**trmR (tRNA 5-hydroxyuridine methyltransferase) in Staphylococcus aureus**

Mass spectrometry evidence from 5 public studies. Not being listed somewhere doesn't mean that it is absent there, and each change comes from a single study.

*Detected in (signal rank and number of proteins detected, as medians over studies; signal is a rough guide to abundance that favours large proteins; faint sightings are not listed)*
cultured cells; #1000 of 1700 (4 studies, 860 to 1200)

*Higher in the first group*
growth in milk vs growth on BHI [Staphylococcus aureus JE2 (MRSA) cultures grown on agar]: 1.6× (n=5)
growth in milk vs growth on bovine serum [Staphylococcus aureus JE2 (MRSA) cultures grown on agar]: quantified only in Milk (n=5)

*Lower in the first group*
16 h vs 3 h of growth [cells of Staphylococcus aureus USA300 LAC grown in TSB]: 2.1× (n=4)
growth on bovine serum vs growth on BHI [Staphylococcus aureus JE2 (MRSA) cultures grown on agar]: quantified only in BHI (n=5)